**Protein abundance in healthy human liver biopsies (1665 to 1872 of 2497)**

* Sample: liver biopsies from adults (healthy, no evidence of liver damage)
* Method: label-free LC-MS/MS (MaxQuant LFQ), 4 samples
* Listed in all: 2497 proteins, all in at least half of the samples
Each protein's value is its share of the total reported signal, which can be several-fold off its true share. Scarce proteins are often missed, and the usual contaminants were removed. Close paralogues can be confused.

1665. TECR [Q9NZ01]; 55 ppm
1666. HMOX1 [P09601]; 55 ppm
1667. VAV2 [P52735]; 54 ppm
1668. COPS4 [Q9BT78]; 54 ppm
1669. IBA57 [Q5T440]; 54 ppm
1670. ZYX [Q15942]; 54 ppm
1671. ATP11C [Q8NB49]; 54 ppm
1672. DLG1 [Q12959]; 54 ppm
1673. DMD [P11532]; 54 ppm
1674. MAN2B2 [Q9Y2E5]; 53 ppm
1675. SPCS1 [Q9Y6A9]; 53 ppm
1676. GET3 [O43681]; 53 ppm
1677. NIT1 [Q86X76]; 53 ppm
1678. CLIP1 [P30622]; 53 ppm
1679. SYNJ2BP [P57105]; 53 ppm
1680. LIME1 [A0A087WT39]; 53 ppm
1681. CD14 [P08571]; 53 ppm
1682. ALG2 [Q9H553]; 53 ppm
1683. LIMS1 [P48059]; 52 ppm
1684. STAT1 [P42224]; 52 ppm
1685. DNAJC8 [O75937]; 52 ppm
1686. ENSA [O43768]; 52 ppm
1687. GFM1 [Q96RP9]; 52 ppm
1688. KMO [O15229]; 52 ppm
1689. H2BC26/H2BC21/H2BC3/… [Q8N257]; 52 ppm
1690. HPCAL1 [P37235]; 52 ppm
1691. HDHD2 [Q9H0R4]; 52 ppm
1692. RPL23A [P62750]; 52 ppm
1693. RBM25 [P49756]; 52 ppm
1694. FSCN1 [Q16658]; 52 ppm
1695. ADD1 [P35611]; 52 ppm
1696. FAM120A [Q9NZB2]; 51 ppm
1697. MOV10 [Q9HCE1]; 51 ppm
1698. PSMD10 [O75832]; 51 ppm
1699. PSMD8 [P48556]; 51 ppm
1700. COPS2 [P61201]; 51 ppm
1701. TTLL12 [Q14166]; 51 ppm
1702. UBA6 [A0AVT1]; 51 ppm
1703. ACADL [P28330]; 51 ppm
1704. XRN2 [Q9H0D6]; 50 ppm
1705. NAE1 [Q13564]; 50 ppm
1706. SRP54 [P61011]; 50 ppm
1707. USP15 [Q9Y4E8]; 50 ppm
1708. ACACA [Q13085]; 50 ppm
1709. PDCD4 [Q53EL6]; 50 ppm
1710. MACROH2A1 [O75367]; 50 ppm
1711. DKFZp686H17246 [Q68DS3]; 50 ppm
1712. SEC24A [O95486]; 50 ppm
1713. MPO [P05164]; 49 ppm
1714. GMDS [O60547]; 49 ppm
1715. EML2 [O95834]; 49 ppm
1716. AFM [P43652]; 49 ppm
1717. SGTA [O43765]; 49 ppm
1718. ALDH18A1 [P54886]; 49 ppm
1719. TM9SF3 [Q9HD45]; 49 ppm
1720. PTPN11 [Q06124]; 49 ppm
1721. NCLN [Q969V3]; 49 ppm
1722. KIAA1217 [Q5T5P2]; 49 ppm
1723. HDGFL2 [Q7Z4V5]; 49 ppm
1724. RUVBL2 [Q9Y230]; 49 ppm
1725. KANK2 [Q63ZY3]; 48 ppm
1726. RHOC [P08134]; 48 ppm
1727. EFTUD2 [Q15029]; 48 ppm
1728. LRRFIP2 [Q9Y608]; 48 ppm
1729. SLC25A18 [Q9H1K4]; 48 ppm
1730. STX7 [O15400]; 48 ppm
1731. COPS3 [Q9UNS2]; 48 ppm
1732. SEC61B [P60468]; 48 ppm
1733. XPNPEP1 [Q9NQW7]; 48 ppm
1734. JUP [P14923]; 48 ppm
1735. U2AF2 [P26368]; 48 ppm
1736. GMPS [P49915]; 48 ppm
1737. EHD4 [Q9H223]; 48 ppm
1738. PREB [Q9HCU5]; 48 ppm
1739. TRIM25 [Q14258]; 48 ppm
1740. BLVRA [P53004]; 48 ppm
1741. NAA10 [P41227]; 48 ppm
1742. PTRHD1 [Q6GMV3]; 48 ppm
1743. PPP2R2A [P63151]; 48 ppm
1744. GNAS [Q5JWF2]; 48 ppm
1745. TNC [P24821]; 48 ppm
1746. RDH10 [Q8IZV5]; 48 ppm
1747. MYLK [Q15746]; 48 ppm
1748. CHMP4B [Q9H444]; 47 ppm
1749. RCN2 [Q14257]; 47 ppm
1750. OXR1 [Q8N573]; 47 ppm
1751. SLC25A15 [Q9Y619]; 47 ppm
1752. EPB41L2 [O43491]; 47 ppm
1753. UFD1 [Q92890]; 47 ppm
1754. NDUFA12 [Q9UI09]; 47 ppm
1755. VPS13A [Q96RL7]; 47 ppm
1756. CNP [P09543]; 47 ppm
1757. SRSF1 [Q07955]; 47 ppm
1758. SH2D4A [Q9H788]; 47 ppm
1759. BACC1 [Q8IXM2]; 47 ppm
1760. SF1 [Q15637]; 47 ppm
1761. RMDN1 [Q96DB5]; 47 ppm
1762. FDX1 [P10109]; 47 ppm
1763. APOA4 [P06727]; 46 ppm
1764. ADSS2 [P30520]; 46 ppm
1765. ARHGAP1 [Q07960]; 46 ppm
1766. TARDBP [Q13148]; 46 ppm
1767. MAVS [Q7Z434]; 46 ppm
1768. UBA2 [Q9UBT2]; 46 ppm
1769. NHLRC2 [Q8NBF2]; 46 ppm
1770. SDF4 [Q9BRK5]; 46 ppm
1771. AP2B1 [P63010]; 45 ppm
1772. XPO7 [Q9UIA9]; 45 ppm
1773. EPN1 [Q9Y6I3]; 45 ppm
1774. HNRNPM [P52272]; 45 ppm
1775. WDFY1 [Q8IWB7]; 45 ppm
1776. RHOG [P84095]; 45 ppm
1777. ATP2B4 [P23634]; 45 ppm
1778. GNL1 [P36915]; 45 ppm
1779. SERPINB6 [P35237]; 45 ppm
1780. C5 [P01031]; 45 ppm
1781. COA4 [Q9NYJ1]; 45 ppm
1782. BLMH [Q13867]; 45 ppm
1783. AFDN [P55196]; 45 ppm
1784. IFIT3 [O14879]; 44 ppm
1785. DPP9 [Q86TI2]; 44 ppm
1786. CSNK2A1/CSNK2A3 [P68400]; 44 ppm
1787. LCN2 [P80188]; 44 ppm
1788. SEPHS1 [P49903]; 44 ppm
1789. SFXN5 [Q8TD22]; 44 ppm
1790. ARSA [P15289]; 44 ppm
1791. SF3B1 [O75533]; 44 ppm
1792. GOLIM4 [O00461]; 44 ppm
1793. NFIA [Q12857]; 44 ppm
1794. SRP68 [Q9UHB9]; 44 ppm
1795. HLA-DPA1 [P20036]; 44 ppm
1796. EPB41 [P11171]; 44 ppm
1797. ATPAF2 [Q8N5M1]; 44 ppm
1798. NUDT16 [Q96DE0]; 44 ppm
1799. PBDC1 [Q9BVG4]; 44 ppm
1800. C6 [P13671]; 44 ppm
1801. HUWE1 [Q7Z6Z7]; 44 ppm
1802. NADSYN1 [Q6IA69]; 44 ppm
1803. FYCO1 [Q9BQS8]; 43 ppm
1804. HECTD1 [Q9ULT8]; 43 ppm
1805. C1QC [P02747]; 43 ppm
1806. D2HGDH [Q8N465]; 43 ppm
1807. PSMB9 [P28065]; 43 ppm
1808. MARS1 [P56192]; 43 ppm
1809. CDC42BPB [Q9Y5S2]; 43 ppm
1810. GMFG [O60234]; 43 ppm
1811. SACM1L [Q9NTJ5]; 43 ppm
1812. LANCL1 [O43813]; 43 ppm
1813. SERPINB9 [P50453]; 43 ppm
1814. NT5E [P21589]; 43 ppm
1815. SHFL [Q9NUL5]; 43 ppm
1816. PPCS [Q9HAB8]; 43 ppm
1817. CUL1 [Q13616]; 43 ppm
1818. SIGMAR1 [Q99720]; 42 ppm
1819. CYP51A1 [Q16850]; 42 ppm
1820. RANBP3 [Q9H6Z4]; 42 ppm
1821. CTSC [P53634]; 42 ppm
1822. NDUFB8 [O95169]; 42 ppm
1823. RPL15 [P61313]; 42 ppm
1824. ALCAM [Q13740]; 42 ppm
1825. SLC38A3 [Q99624]; 42 ppm
1826. CYP4V2 [Q6ZWL3]; 42 ppm
1827. RCC1 [P18754]; 42 ppm
1828. FKBP15 [Q5T1M5]; 42 ppm
1829. APOH [P02749]; 42 ppm
1830. RPA1 [P27694]; 42 ppm
1831. PRKAB1 [Q9Y478]; 42 ppm
1832. PAWR [Q96IZ0]; 42 ppm
1833. LARS1 [Q9P2J5]; 42 ppm
1834. PLEKHO2 [Q8TD55]; 42 ppm
1835. CUL4A [Q13619]; 42 ppm
1836. PRPF8 [Q6P2Q9]; 42 ppm
1837. CLIC2 [O15247]; 42 ppm
1838. BTF3L4 [Q96K17]; 42 ppm
1839. PSMG1 [O95456]; 41 ppm
1840. PZP [P20742]; 41 ppm
1841. NEK9 [Q8TD19]; 41 ppm
1842. COPS5 [Q92905]; 41 ppm
1843. KIF5B [P33176]; 41 ppm
1844. LAD1 [O00515]; 41 ppm
1845. FHIT [P49789]; 41 ppm
1846. NPLOC4 [Q8TAT6]; 41 ppm
1847. XPNPEP3 [Q9NQH7]; 41 ppm
1848. GNAI1 [P63096]; 41 ppm
1849. ZRANB2 [O95218]; 40 ppm
1850. FAM107B [Q9H098]; 40 ppm
1851. SNRPD2 [P62316]; 40 ppm
1852. TNS3 [Q68CZ2]; 40 ppm
1853. PIK3AP1 [Q6ZUJ8]; 40 ppm
1854. PPP1CB [P62140]; 40 ppm
1855. OSTF1 [Q92882]; 40 ppm
1856. ASCC3 [Q8N3C0]; 40 ppm
1857. COQ8A [Q8NI60]; 40 ppm
1858. ACOT12 [Q8WYK0]; 40 ppm
1859. THEM6 [Q8WUY1]; 40 ppm
1860. TIAL1 [Q01085]; 40 ppm
1861. CYP2J2 [P51589]; 40 ppm
1862. ACYP2 [P14621]; 40 ppm
1863. DGLUCY [Q7Z3D6]; 40 ppm
1864. C1R [P00736]; 40 ppm
1865. SNX1 [Q13596]; 40 ppm
1866. USP47 [Q96K76]; 40 ppm
1867. ADPGK [Q9BRR6]; 39 ppm
1868. ME2 [P23368]; 39 ppm
1869. PTPN6 [P29350]; 39 ppm
1870. MACF1 [H3BPE1]; 39 ppm
1871. OGFR [Q9NZT2]; 39 ppm
1872. NAGLU [P54802]; 39 ppm